== SDR39U1 (Short chain dehydrogenase/reductase family 39U member 1), Macaca mulatta [F6YM95] ==

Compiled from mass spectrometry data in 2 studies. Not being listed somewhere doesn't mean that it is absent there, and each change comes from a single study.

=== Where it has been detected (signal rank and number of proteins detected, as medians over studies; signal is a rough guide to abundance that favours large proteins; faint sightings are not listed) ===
* primary visual cortex  no. 580 of 1200 (1 study)
* heart  no. 1100 of 3300 (1 study)
* hippocampus  no. 1600 of 5800 (1 study)
* entorhinal cortex  no. 750 of 1300 (1 study)
* frontal pole  no. 1600 of 6000 (1 study)
* femoral artery  no. 1300 of 3500 (1 study)
* superior temporal gyrus  no. 1700 of 6000 (1 study)
* supramarginal gyrus  no. 1800 of 6200 (1 study)
* adrenal gland  no. 2000 of 7100 (1 study)
* pituitary gland  no. 2900 of 7200 (1 study)
* duodenum  no. 2600 of 5900 (1 study)
* kidney  no. 2700 of 5900 (1 study)
* lung  no. 2900 of 6200 (1 study)
* hypothalamus  no. 3000 of 6100 (1 study)
* aortic arch  no. 2800 of 4800 (1 study)
* thyroid gland  no. 3000 of 5000 (1 study)
* pancreas  no. 3100 of 5300 (1 study)
* spleen  no. 3500 of 6400 (1 study)
* liver  no. 3000 of 4900 (1 study)
* ileocecum  no. 3400 of 5300 (1 study)